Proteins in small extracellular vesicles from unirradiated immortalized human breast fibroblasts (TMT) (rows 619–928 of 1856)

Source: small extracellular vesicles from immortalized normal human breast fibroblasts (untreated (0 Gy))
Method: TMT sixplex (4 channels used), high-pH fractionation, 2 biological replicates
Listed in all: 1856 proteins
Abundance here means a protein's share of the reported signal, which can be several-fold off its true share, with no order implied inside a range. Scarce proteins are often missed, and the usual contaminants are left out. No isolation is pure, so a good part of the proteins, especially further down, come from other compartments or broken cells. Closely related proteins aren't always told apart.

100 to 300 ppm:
gene	protein_id	name	usual_location
CAPN2	P17655	Calpain-2 catalytic subunit	cytoplasm and cell membrane
CAPZA2	P47755	F-actin-capping protein subunit alpha-2	
EML4	Q9HC35	Echinoderm microtubule-associated protein-like 4	cytoplasm and cytoskeleton
PDIA6	Q15084	Protein disulfide-isomerase A6	endoplasmic reticulum and cell membrane
PRNP	P04156	Major prion protein	cell membrane and Golgi
SEC23A	Q15436	Protein transport protein Sec23A	cytoplasmic vesicle and copii-coated vesicle membrane
SF3A1	Q15459	Splicing factor 3A subunit 1	nucleus

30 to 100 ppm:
gene	accession	description	usual_location
ABCE1	P61221	ATP-binding cassette sub-family E member 1	cytoplasm and mitochondrion
ABCF1	Q8NE71	ATP-binding cassette sub-family F member 1	cytoplasm and nucleus
ACACA	Q13085	Acetyl-CoA carboxylase 1	cytoplasm and cytosol
ADAM9	Q13443	Disintegrin and metalloproteinase domain-containing protein 9	cell membrane and secreted
ADK	P55263	Adenosine kinase	nucleus and cytoplasm
AHCYL1	O43865	S-adenosylhomocysteine hydrolase-like protein 1	endoplasmic reticulum and cytoplasm
AKAP9	Q99996	A-kinase anchor protein 9	Golgi and cytoplasm
ALCAM	Q13740	CD166 antigen	cell membrane and cell projection
ALDH18A1	P54886	Delta-1-pyrroline-5-carboxylate synthase	mitochondrion
ALDH9A1	P49189	4-trimethylaminobutyraldehyde dehydrogenase	cytoplasm and cytosol
ANKFY1	Q9P2R3	Rabankyrin-5	cytoplasm and endosome membrane
AP1G1	O43747	AP-1 complex subunit gamma-1	Golgi and cytoplasmic vesicle
AP2S1	P53680	AP-2 complex subunit sigma	cell membrane and membrane
AP3B1	O00203	AP-3 complex subunit beta-1	cytoplasmic vesicle and clathrin-coated vesicle membrane
AP3D1	O14617	AP-3 complex subunit delta-1	cytoplasm and Golgi
APLP2	Q06481	Amyloid beta precursor like protein 2	cell membrane and nucleus
APPL2	Q8NEU8	DCC-interacting protein 13-beta	early endosome membrane and nucleus
APRT	P07741	Adenine phosphoribosyltransferase	cytoplasm
ARF3	P61204	ADP-ribosylation factor 3	Golgi and cytoplasm
ARF4	P18085	ADP-ribosylation factor 4	Golgi and membrane
ARPC5	O15511	Actin-related protein 2/3 complex subunit 5	cytoplasm and cytoskeleton
ATP1B1	P05026	Sodium/potassium-transporting ATPase subunit beta-1	cell membrane and apical cell membrane
ATP1B3	P54709	Sodium/potassium-transporting ATPase subunit beta-3	apical cell membrane and basolateral cell membrane
ATP5F1B	P06576	ATP synthase F(1) complex subunit beta, mitochondrial	mitochondrion
ATP6V0D1	P61421	V-type proton ATPase subunit d 1	membrane and lysosome
ATP6V1D	Q9Y5K8	V-type proton ATPase subunit D	membrane and cytoplasmic vesicle
ATP6V1H	Q9UI12	V-type proton ATPase subunit H	cytoplasmic vesicle and clathrin-coated vesicle membrane
ATRN	O75882	Attractin	cell membrane and secreted
BCAT1	P54687	Branched-chain-amino-acid aminotransferase, cytosolic	cytoplasm
BIRC6	Q9NR09	Dual E2 ubiquitin-conjugating enzyme/E3 ubiquitin-protein ligase BIRC6	Golgi and endosome
BLMH	Q13867	Bleomycin hydrolase	cytoplasm and cytoplasmic granule
C1QBP	Q07021	Complement component 1 Q subcomponent-binding protein, mitochondrial	mitochondrion and nucleus
CACNA2D1	P54289	Voltage-dependent calcium channel subunit alpha-2/delta-1	membrane and cell membrane
CAPN1	P07384	Calpain-1 catalytic subunit	cytoplasm and cell membrane
CAPZA1	P52907	F-actin-capping protein subunit alpha-1	cytoplasm and cytoskeleton
CAPZB	P47756	F-actin-capping protein subunit beta	cytoplasm and cytoskeleton
CARM1	Q86X55	Histone-arginine methyltransferase CARM1	nucleus and cytoplasm
CD248	Q9HCU0	Endosialin	membrane
CD82	P27701	CD82 antigen	cell membrane and cytoplasmic vesicle
CKAP4	Q07065	Cytoskeleton-associated protein 4	endoplasmic reticulum and cell membrane
CLIC1	O00299	Chloride intracellular channel protein 1	nucleus and cytoplasm
CLIC4	Q9Y696	Chloride intracellular channel protein 4	cytoplasm and cytoskeleton
CLTB	P09497	Clathrin light chain B	cytoplasmic vesicle membrane and membrane
CNP	P09543	2',3'-cyclic-nucleotide 3'-phosphodiesterase	membrane and melanosome
COL14A1	Q05707	Collagen alpha-1(XIV) chain	secreted and extracellular space
COL16A1	Q07092	Collagen alpha-1(XVI) chain	secreted and extracellular space
COPG2	Q9UBF2	Coatomer subunit gamma-2	cytoplasm and cytosol
COPS2	P61201	COP9 signalosome complex subunit 2	cytoplasm and nucleus
COPS3	Q9UNS2	COP9 signalosome complex subunit 3	cytoplasm and nucleus
COPS5	Q92905	COP9 signalosome complex subunit 5	cytoplasm and cytosol
COPS6	Q7L5N1	COP9 signalosome complex subunit 6	nucleus and cytoplasm
COPS7A	Q9UBW8	COP9 signalosome complex subunit 7a	cytoplasm and nucleus
CPNE3	O75131	Copine-3	nucleus and cytoplasm
CTNND1	O60716	Catenin delta-1	cell junction and adherens junction
CTSF	Q9UBX1	Cathepsin F	lysosome
CUL4B	Q13620	Cullin-4B	cytoplasm and nucleus
CXCL12	P48061	Stromal cell-derived factor 1	secreted
CYB5R3	P00387	NADH-cytochrome b5 reductase 3	endoplasmic reticulum and mitochondrion
DDR2	Q16832	Discoidin domain-containing receptor 2	cell membrane
DDX1	Q92499	ATP-dependent RNA helicase DDX1	nucleus and cytoplasm
DDX17	Q92841	Probable ATP-dependent RNA helicase DDX17	nucleus and nucleolus
DDX39A	O00148	ATP-dependent RNA helicase DDX39A	nucleus and cytoplasm
DDX3X	O00571	ATP-dependent RNA helicase DDX3X	cell membrane and nucleus
DDX5	P17844	Probable ATP-dependent RNA helicase DDX5	nucleus and nucleolus
DDX6	P26196	Probable ATP-dependent RNA helicase DDX6	cytoplasm and p-body
DHX15	O43143	ATP-dependent RNA helicase DHX15	nucleus and nucleolus
DKK1	O94907	Dickkopf-related protein 1	secreted
DNAJA1	P31689	DnaJ homolog subfamily A member 1	membrane and cytoplasm
DNAJA2	O60884	DnaJ homolog subfamily A member 2	membrane
DNAJC13	O75165	DnaJ homolog subfamily C member 13	early endosome and early endosome membrane
DPP9	Q86TI2	Dipeptidyl peptidase 9	cytoplasm and cytosol
DPYSL3	Q14195	Dihydropyrimidinase-related protein 3	cytoplasm and cell projection
DSG2	Q14126	Desmoglein-2	cell membrane and cell junction
DSTN	P60981	Destrin	
DYNC1LI2	O43237	Cytoplasmic dynein 1 light intermediate chain 2	cytoplasm and cytoskeleton
ECPAS	Q5VYK3	Proteasome adapter and scaffold protein ECM29	endoplasmic reticulum and endosome
EFTUD2	Q15029	116 kDa U5 small nuclear ribonucleoprotein component	nucleus
EHD4	Q9H223	EH domain-containing protein 4	early endosome membrane and recycling endosome membrane
EIF3K	Q9UBQ5	Eukaryotic translation initiation factor 3 subunit K	nucleus and cytoplasm
EIF4E	P06730	Eukaryotic translation initiation factor 4E	cytoplasm and p-body
EMP3	P54852	Epithelial membrane protein 3	membrane
EPB41L2	O43491	Band 4.1-like protein 2	cytoplasm and cytoskeleton
ERP44	Q9BS26	Endoplasmic reticulum resident protein 44	endoplasmic reticulum
EXOC4	Q96A65	Exocyst complex component 4	midbody and midbody ring
EZR	P15311	Ezrin	apical cell membrane and cell projection
FAM180A	Q6UWF9	Protein FAM180A	secreted
FARSA	Q9Y285	Phenylalanine--tRNA ligase alpha subunit	cytoplasm
FLOT1	O75955	Flotillin-1	cell membrane and endosome
FLOT2	Q14254	Flotillin-2	cell membrane and membrane
FRYL	O94915	Protein furry homolog-like	
FZD2	Q14332	Frizzled-2	membrane and cell membrane
GALNT5	Q7Z7M9	Polypeptide N-acetylgalactosaminyltransferase 5	Golgi
GBF1	Q92538	Golgi-specific brefeldin A-resistance guanine nucleotide exchange factor 1	Golgi and endoplasmic reticulum
GEMIN5	Q8TEQ6	Gem-associated protein 5	nucleus and nucleoplasm
GLB1	P16278	Beta-galactosidase	lysosome and cytoplasm
GLG1	Q92896	Golgi apparatus protein 1	Golgi and cytoplasm
GLIPR2	Q9H4G4	Golgi-associated plant pathogenesis-related protein 1	Golgi
GMPS	P49915	GMP synthase [glutamine-hydrolyzing]	cytoplasm and cytosol
GNAI3	P08754	Guanine nucleotide-binding protein G(i) subunit alpha-3	cytoplasm and cell membrane
GNB1	P62873	Guanine nucleotide-binding protein G(I)/G(S)/G(T) subunit beta-1	
GOPC	Q9HD26	Golgi-associated PDZ and coiled-coil motif-containing protein	cytoplasm and Golgi
GPNMB	Q14956	Transmembrane glycoprotein NMB	cell membrane and melanosome membrane
GPX1	P07203	Glutathione peroxidase 1	cytoplasm and mitochondrion
H1-2	P16403	Histone H1.2	nucleus and chromosome
HAS2	Q92819	Hyaluronan synthase 2	cell membrane and endoplasmic reticulum
HDLBP	Q00341	Vigilin	cytoplasm and nucleus
HECTD1	Q9ULT8	E3 ubiquitin-protein ligase HECTD1	
HEXA	P06865	Beta-hexosaminidase subunit alpha	lysosome
HNRNPA1	P09651	Heterogeneous nuclear ribonucleoprotein A1	nucleus and cytoplasm
HNRNPA3	P51991	Heterogeneous nuclear ribonucleoprotein A3	nucleus
HNRNPD	Q14103	Heterogeneous nuclear ribonucleoprotein D0	nucleus and cytoplasm
HNRNPH1	P31943	Heterogeneous nuclear ribonucleoprotein H	nucleus and nucleoplasm
HSPA9	P38646	Stress-70 protein, mitochondrial	mitochondrion and nucleus
IFI16	Q16666	Gamma-interferon-inducible protein 16	nucleus and cytoplasm
IGFBP7	Q16270	Insulin-like growth factor-binding protein 7	secreted
IGSF8	Q969P0	Immunoglobulin superfamily member 8	cell membrane
ITGA2	P17301	Integrin alpha-2	membrane
ITGA3	P26006	Integrin alpha-3	cell membrane and cell projection
ITGA6	P23229	Integrin alpha-6	cell membrane
ITGAV	P06756	Integrin alpha-V	cell membrane and cell junction
KARS1	Q15046	Lysine--tRNA ligase	cytoplasm and cytosol
KCMF1	Q9P0J7	E3 ubiquitin-protein ligase KCMF1	cytoplasm and late endosome
KDELR1	P24390	ER lumen protein-retaining receptor 1	Golgi and cytoplasmic vesicle
KIFBP	Q96EK5	KIF-binding protein	cytoplasm and cytoskeleton
KNTC1	P50748	Kinetochore-associated protein 1	cytoplasm and nucleus
LAMA1	P25391	Laminin subunit alpha-1	secreted and extracellular space
LAMA3	Q16787	Laminin subunit alpha-3	secreted and extracellular space
LAMP2	P13473	Lysosome-associated membrane glycoprotein 2	lysosome and endosome membrane
LAPTM4A	Q15012	Lysosomal-associated transmembrane protein 4A	endomembrane system
LGALS3	P17931	Galectin-3	cytoplasm and nucleus
LMAN1	P49257	Protein ERGIC-53	endoplasmic reticulum and Golgi
LMAN2	Q12907	Vesicular integral-membrane protein VIP36	endoplasmic reticulum and Golgi
LOX	P28300	Protein-lysine 6-oxidase	secreted and extracellular space
LRPAP1	P30533	Alpha-2-macroglobulin receptor-associated protein	rough endoplasmic reticulum lumen and endoplasmic reticulum
LSS	P48449	Lanosterol synthase	endoplasmic reticulum
LTBP2	Q14767	Latent-transforming growth factor beta-binding protein 2	secreted and extracellular space
LTBP3	Q9NS15	Latent-transforming growth factor beta-binding protein 3	secreted and extracellular space
LUC7L2	Q9Y383	Putative RNA-binding protein Luc7-like 2	nucleus and nucleoplasm
M6PR	P20645	Cation-dependent mannose-6-phosphate receptor	lysosome
MANBA	O00462	Beta-mannosidase	lysosome
MAT2A	P31153	S-adenosylmethionine synthase isoform type-2	
MATR3	P43243	Matrin-3	nucleus
MFAP2	P55001	Microfibrillar-associated protein 2	secreted and extracellular space
MFSD1	Q9H3U5	Lysosomal dipeptide transporter MFSD1	lysosome
MGAT1	P26572	Alpha-1,3-mannosyl-glycoprotein 2-beta-N-acetylglucosaminyltransferase	Golgi and cytoplasm
MGAT4B	Q9UQ53	Alpha-1,3-mannosyl-glycoprotein 4-beta-N-acetylglucosaminyltransferase B	Golgi
MMP19	Q99542	Matrix metalloproteinase-19	secreted and extracellular space
MPZL1	O95297	Myelin protein zero-like protein 1	membrane
MYADM	Q96S97	Myeloid-associated differentiation marker	membrane
MYO1B	O43795	Unconventional myosin-Ib	
MYO1E	Q12965	Unconventional myosin-Ie	cytoplasm and cytoskeleton
NAA15	Q9BXJ9	N-alpha-acetyltransferase 15, NatA auxiliary subunit	cytoplasm and nucleus
NAGK	Q9UJ70	N-acetyl-D-glucosamine kinase	
NANS	Q9NR45	N-acetylneuraminate-9-phosphate synthase	
NAP1L4	Q99733	Nucleosome assembly protein 1-like 4	nucleus and cytoplasm
NARS1	O43776	Asparagine--tRNA ligase, cytoplasmic	cytoplasm
NCAPD2	Q15021	Condensin complex subunit 1	nucleus and cytoplasm
NCAPG	Q9BPX3	Condensin complex subunit 3	nucleus and cytoplasm
NCSTN	Q92542	Nicastrin	membrane and cytoplasmic vesicle membrane
NDFIP1	Q9BT67	NEDD4 family-interacting protein 1	endosome membrane and Golgi
NEK9	Q8TD19	Serine/threonine-protein kinase Nek9	cytoplasm and nucleus
NIBAN1	Q9BZQ8	Protein Niban 1	cytoplasm and membrane
NMT1	P30419	Glycylpeptide N-tetradecanoyltransferase 1	cytoplasm and cytosol
NOTCH2	Q04721	Neurogenic locus notch homolog protein 2	cell membrane and nucleus
NPTN	Q9Y639	Neuroplastin	cell membrane and postsynaptic density
NRAS	P01111	GTPase NRas	cell membrane and Golgi
NSF	P46459	Vesicle-fusing ATPase	cytoplasm
NUCB1	Q02818	Nucleobindin-1	Golgi and cytoplasm
NUP93	Q8N1F7	Nuclear pore complex protein Nup93	nucleus and nuclear pore complex
OAT	P04181	Ornithine aminotransferase, mitochondrial	mitochondrion
P0DOX2	P0DOX2	Immunoglobulin alpha-2 heavy chain	secreted and cell membrane
P0DOX3	P0DOX3	Immunoglobulin delta heavy chain	secreted and cell membrane
PA2G4	Q9UQ80	Proliferation-associated protein 2G4	cytoplasm and nucleus
PAFAH1B1	P43034	Platelet-activating factor acetylhydrolase IB subunit beta	cytoplasm and cytoskeleton
PARP4	Q9UKK3	Protein mono-ADP-ribosyltransferase PARP4	cytoplasm and nucleus
PCBP2	Q15366	Poly(rC)-binding protein 2	nucleus and cytoplasm
PCOLCE2	Q9UKZ9	Procollagen C-endopeptidase enhancer 2	secreted
PCYT2	Q99447	Ethanolamine-phosphate cytidylyltransferase	
PDCD6	O75340	Programmed cell death protein 6	endoplasmic reticulum and cytoplasmic vesicle
PDGFRA	P16234	Platelet-derived growth factor receptor alpha	cell membrane and cell projection
PDIA4	P13667	Protein disulfide-isomerase A4	endoplasmic reticulum and melanosome
PEF1	Q9UBV8	Peflin	cytoplasm and endoplasmic reticulum
PFAS	O15067	Phosphoribosylformylglycinamidine synthase	cytoplasm
PGLYRP2	Q96PD5	N-acetylmuramoyl-L-alanine amidase	secreted and membrane
PHF5A	Q7RTV0	PHD finger-like domain-containing protein 5A	nucleus
PI4K2A	Q9BTU6	Phosphatidylinositol 4-kinase type 2-alpha	Golgi and membrane raft
PITRM1	Q5JRX3	Presequence protease, mitochondrial	mitochondrion
PLEKHB2	Q96CS7	Pleckstrin homology domain-containing family B member 2	recycling endosome membrane
PLPP3	O14495	Phospholipid phosphatase 3	cell membrane and basolateral cell membrane
PLSCR3	Q9NRY6	Phospholipid scramblase 3	mitochondrion and nucleus
PLXNB2	O15031	Plexin-B2	cell membrane
PODN	Q7Z5L7	Podocan	secreted and extracellular space
POLR2A	P24928	DNA-directed RNA polymerase II subunit RPB1	nucleus and cytoplasm
PON1	P27169	Serum paraoxonase/arylesterase 1	secreted and extracellular space
PPP1R7	Q15435	Protein phosphatase 1 regulatory subunit 7	nucleus
PPP2R1A	P30153	Serine/threonine-protein phosphatase 2A 65 kDa regulatory subunit A alpha isoform	cytoplasm and nucleus
PPP2R2A	P63151	Serine/threonine-protein phosphatase 2A 55 kDa regulatory subunit B alpha isoform	
PPP6C	O00743	Serine/threonine-protein phosphatase 6 catalytic subunit	mitochondrion and cytoplasm
PRDX1	Q06830	Peroxiredoxin-1	cytoplasm and melanosome
PRG4	Q92954	Proteoglycan 4	secreted
PRKAR1A	P10644	cAMP-dependent protein kinase type I-alpha regulatory subunit	cell membrane
PRKG1	Q13976	cGMP-dependent protein kinase 1	cytoplasm
PRPF8	Q6P2Q9	Pre-mRNA-processing-splicing factor 8	nucleus
PSMB9	P28065	Proteasome subunit beta type-9	cytoplasm and nucleus
PSME3	P61289	Proteasome activator complex subunit 3	nucleus and cytoplasm
PTN	P21246	Pleiotrophin	secreted
PTPN23	Q9H3S7	Tyrosine-protein phosphatase non-receptor type 23	nucleus and cytoplasm
PYGL	P06737	Glycogen phosphorylase, liver form	cytoplasm and cytosol
QARS1	P47897	Glutamine--tRNA ligase	cytoplasm and cytosol
RAB10	P61026	Ras-related protein Rab-10	cytoplasmic vesicle membrane and Golgi
RAB13	P51153	Ras-related protein Rab-13	cell membrane and cytoplasmic vesicle membrane
RAB18	Q9NP72	Ras-related protein Rab-18	endoplasmic reticulum and Golgi
RAB2A	P61019	Ras-related protein Rab-2A	endoplasmic reticulum and melanosome
RAB32	Q13637	Ras-related protein Rab-32	mitochondrion and cytoplasmic vesicle
RALY	Q9UKM9	RNA-binding protein Raly	nucleus
RAP2B	P61225	Ras-related protein Rap-2b	recycling endosome membrane
RBBP7	Q16576	Histone-binding protein RBBP7	nucleus
RCN1	Q15293	Reticulocalbin-1	endoplasmic reticulum
REEP5	Q00765	Receptor expression-enhancing protein 5	endoplasmic reticulum and sarcoplasmic reticulum membrane
RFTN1	Q14699	Raftlin	cell membrane and cytoplasm
RNH1	P13489	Ribonuclease inhibitor	cytoplasm and nucleus
RPA1	P27694	Replication protein A 70 kDa DNA-binding subunit	nucleus and pml body
RPL22	P35268	Large ribosomal subunit protein eL22	cytoplasm
RPS15	P62841	Small ribosomal subunit protein uS19	cytoplasm
RPS21	P63220	Small ribosomal subunit protein eS21	cytoplasm and cytosol
RPS27	P42677	Small ribosomal subunit protein eS27	cytoplasm and nucleus
RPS28	P62857	Small ribosomal subunit protein eS28	cytoplasm and cytosol
RRBP1	Q9P2E9	Ribosome-binding protein 1	endoplasmic reticulum
RRM1	P23921	Ribonucleoside-diphosphate reductase large subunit	cytoplasm
S100A10	P60903	Protein S100-A10	
S100A13	Q99584	Protein S100-A13	cytoplasm and secreted
SAR1A	Q9NR31	Small COPII coat GTPase SAR1A	endoplasmic reticulum and Golgi
SCAMP3	O14828	Secretory carrier-associated membrane protein 3	membrane
SCIN	Q9Y6U3	Scinderin	cytoplasm and cytoskeleton
SDC2	P34741	Syndecan-2	membrane
SDC4	P31431	Syndecan-4	membrane and secreted
SEC23IP	Q9Y6Y8	SEC23-interacting protein	cytoplasmic vesicle and copii-coated vesicle membrane
SEC24C	P53992	Protein transport protein Sec24C	cytoplasmic vesicle and copii-coated vesicle membrane
SEC24D	O94855	Protein transport protein Sec24D	cytoplasmic vesicle and copii-coated vesicle membrane
SEPTIN11	Q9NVA2	Septin-11	cytoplasm and cytoskeleton
SEPTIN9	Q9UHD8	Septin-9	cytoplasm and cytoskeleton
SERINC3	Q13530	Serine incorporator 3	cell membrane and Golgi
SF3A3	Q12874	Splicing factor 3A subunit 3	nucleus
SKIC2	Q15477	Superkiller complex protein 2	nucleus and cytoplasm
SKIC8	Q9GZS3	Superkiller complex protein 8	nucleus and cytoplasm
SLC16A1	P53985	Monocarboxylate transporter 1	cell membrane and basolateral cell membrane
SLC1A4	P43007	Neutral amino acid transporter A	membrane and melanosome
SLC25A5	P05141	ADP/ATP translocase 2	mitochondrion and membrane
SLC2A1	P11166	Solute carrier family 2, facilitated glucose transporter member 1	cell membrane and melanosome
SLC2A3	P11169	Solute carrier family 2, facilitated glucose transporter member 3	cell membrane and perikaryon
SLC38A2	Q96QD8	Sodium-coupled neutral amino acid symporter 2	cell membrane
SLC44A1	Q8WWI5	Choline transporter-like protein 1	cell membrane and mitochondrion
SLC7A1	P30825	High affinity cationic amino acid transporter 1	cell membrane
SMARCC2	Q8TAQ2	SWI/SNF complex subunit SMARCC2	nucleus
SNRNP70	P08621	U1 small nuclear ribonucleoprotein 70 kDa	nucleus and nucleoplasm
SNRPB2	P08579	U2 small nuclear ribonucleoprotein B''	nucleus
SPARC	P09486	SPARC	secreted and extracellular space
SQSTM1	Q13501	Sequestosome-1	cytoplasmic vesicle and autophagosome
SRPX	P78539	Sushi repeat-containing protein SRPX	cell surface
SSBP1	Q04837	Single-stranded DNA-binding protein, mitochondrial	mitochondrion
STAM	Q92783	Signal transducing adapter molecule 1	cytoplasm and early endosome membrane
STC1	P52823	Stanniocalcin-1	secreted
STC2	O76061	Stanniocalcin-2	secreted
STEAP3	Q658P3	Metalloreductase STEAP3	endosome membrane
SUPT16H	Q9Y5B9	FACT complex subunit SPT16	nucleus and chromosome
SYNCRIP	O60506	Heterogeneous nuclear ribonucleoprotein Q	cytoplasm and microsome
TAGLN	Q01995	Transgelin	cytoplasm
TFG	Q92734	Protein TFG	endoplasmic reticulum
TMBIM1	Q969X1	Protein lifeguard 3	membrane and lysosome
TMED10	P49755	Transmembrane emp24 domain-containing protein 10	endoplasmic reticulum and Golgi
TMED2	Q15363	Transmembrane emp24 domain-containing protein 2	cytoplasmic vesicle membrane and cytoplasmic vesicle
TMEM200A	Q86VY9	Transmembrane protein 200A	membrane
TNFRSF11B	O00300	Tumor necrosis factor receptor superfamily member 11B	secreted
TNPO1	Q92973	Transportin-1	cytoplasm and nucleus
TNPO3	Q9Y5L0	Transportin-3	nucleus and cytoplasm
TPBG	Q13641	Trophoblast glycoprotein	cell membrane
TPI1	P60174	Triosephosphate isomerase	cytoplasm
TPM4	P67936	Tropomyosin alpha-4 chain	cytoplasm and cytoskeleton
TSN	Q15631	Translin	cytoplasm and nucleus
TSPAN14	Q8NG11	Tetraspanin-14	cell membrane
TSPAN5	P62079	Tetraspanin-5	cell membrane
TSPAN6	O43657	Tetraspanin-6	membrane
TSPAN9	O75954	Tetraspanin-9	membrane
TSR1	Q2NL82	Pre-rRNA-processing protein TSR1 homolog	nucleus and nucleolus
TTLL12	Q14166	Tubulin--tyrosine ligase-like protein 12	cytoplasm and midbody
TXN	P10599	Thioredoxin	nucleus and cytoplasm
TXNRD1	Q16881	Thioredoxin reductase 1, cytoplasmic	cytoplasm and nucleus
U2AF2	P26368	Splicing factor U2AF 65 kDa subunit	nucleus
UBA2	Q9UBT2	SUMO-activating enzyme subunit 2	cytoplasm and nucleus
UCHL1	P09936	Ubiquitin carboxyl-terminal hydrolase isozyme L1	cytoplasm and endoplasmic reticulum
UGGT1	Q9NYU2	UDP-glucose:glycoprotein glucosyltransferase 1	endoplasmic reticulum
USO1	O60763	General vesicular transport factor p115	cytoplasm and cytosol
UTRN	P46939	Utrophin	postsynaptic cell membrane and cytoplasm
VAC14	Q08AM6	Protein VAC14 homolog	endosome membrane and microsome membrane
VAMP3	Q15836	Vesicle-associated membrane protein 3	early endosome membrane and recycling endosome membrane
VASP	P50552	Vasodilator-stimulated phosphoprotein	cytoplasm and cytoskeleton
VDAC1	P21796	Non-selective voltage-gated ion channel VDAC1	mitochondrion and cell membrane
VPS29	Q9UBQ0	Vacuolar protein sorting-associated protein 29	cytoplasm and membrane
WDR11	Q9BZH6	WD repeat-containing protein 11	cytoplasm and cytoskeleton
WDR26	Q9H7D7	WD repeat-containing protein 26	cytoplasm and nucleus
WDR77	Q9BQA1	Methylosome protein WDR77	nucleus and cytoplasm
WNT5A	P41221	Protein Wnt-5a	secreted and extracellular space
WNT5B	Q9H1J7	Protein Wnt-5b	secreted and extracellular space